DExH-box ATP-dependent RNA helicase DExH15 chloroplastic (ISE2), Arabidopsis thaliana

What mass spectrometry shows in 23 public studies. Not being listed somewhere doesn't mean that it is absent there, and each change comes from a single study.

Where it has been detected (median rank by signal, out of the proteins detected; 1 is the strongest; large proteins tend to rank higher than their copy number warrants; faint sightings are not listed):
- seedling — #2100 of 5100 (10 studies, middle half 1700 to 2500)
- whole plant — #2200 of 4900 (3 studies, 510 to 6200)
- leaf — #2000 of 3200 (3 studies, 1800 to 2800)
- shoot — #2800 of 5200 (4 studies, 2100 to 3700)

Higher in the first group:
- seeds of Arabidopsis thaliana accession Col-0 | imbibed (48 h) vs after-ripened seeds, monosomal fraction | 10x (n=3)
- seedlings of Arabidopsis thaliana Col-0 | clpc1 mutant vs wild type | 3.3x (n=3)
- whole seedlings of Arabidopsis thaliana Col-0 grown 3 days in the dark | 24 h white light vs 0 h (etiolated) | 5.4x (n=3)
- whole seedlings of Arabidopsis thaliana Col-0 grown 3 days in the dark | 48 h white light vs 0 h (etiolated) | 7.1x (n=3)
- whole seedlings of Arabidopsis thaliana Col-0 grown 3 days in the dark | 72 h white light vs 0 h (etiolated) | 5.9x (n=3)
- whole seedlings of Arabidopsis thaliana Col-0 grown 3 days in the dark | 96 h white light vs 0 h (etiolated) | 6x (n=3)

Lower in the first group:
- seeds of Arabidopsis thaliana accession Cvi-0 vs seeds of Arabidopsis thaliana accession Col-0 | Cvi-0 vs Col-0, imbibed seeds, monosomal fraction | 10x (n=3)
- seedlings of Arabidopsis thaliana Col-0 | 150 mM NaCl for 2 days vs untreated, in Col-0 | 2.6x (n=3)
- Arabidopsis thaliana Col-0 plants | carbon starvation vs control with carbon | 1.7x (n=4)
- Arabidopsis thaliana Col-0 plants | nitrogen starvation vs control with nitrogen | 12x (n=4)
- Arabidopsis thaliana plants | carbon starvation vs control with carbon, in atg5 knockout | 2x (n=4)
- Arabidopsis thaliana plants | nitrogen starvation vs control with nitrogen, in atg5 knockout | 12x (n=4); this study has 4 more such comparisons

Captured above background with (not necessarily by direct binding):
- pull-downs with beads from nucleoplasmic protein extract of Arabidopsis thaliana | AtGRP7 RNA-bait pull-down vs empty beads | 2.8x (n=4)
- AtGRP7 RNA-bait pull-downs from nuclear protein extract of Arabidopsis thaliana seedlings vs empty-bead pull-downs from nuclear protein extract of Arabidopsis thaliana seedlings | AtGRP7 RNA bait pull-down vs empty beads | 3x (n=4)
- streptavidin pull-downs from 7-day-old Arabidopsis thaliana seedlings expressing TurboID-Venus-ROP6 vs streptavidin pull-downs from 7-day-old Arabidopsis thaliana seedlings expressing TurboID-YFP | TurboID-ROP6 pull-down vs TurboID-YFP alone, both IAA-treated | 3x (n=3)
- streptavidin bead pull-downs of nucleoplasmic extracts from aerial parts of 14-day-old Arabidopsis thaliana Col-0 plants | pri-miR159a stem-loop RNA pull-down vs empty beads | 7.9x (n=4)